**Nicotinic acetylcholine receptor beta 3 (Dbeta3) subunit (nAChRbeta3), Drosophila melanogaster**

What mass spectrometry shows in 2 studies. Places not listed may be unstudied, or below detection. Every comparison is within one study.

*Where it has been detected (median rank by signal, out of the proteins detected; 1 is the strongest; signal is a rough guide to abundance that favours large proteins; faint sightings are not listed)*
prepupa; rank 4500 of 6900 (1 study)

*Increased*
POLγ exonuclease-deficient mtDNA mutator vs tamas wild-type control — whole third instar Drosophila melanogaster larvae — 2.2× (n=4)
Lsp2 knockdown vs control — Drosophila melanogaster prepupae — 2.3× (n=6)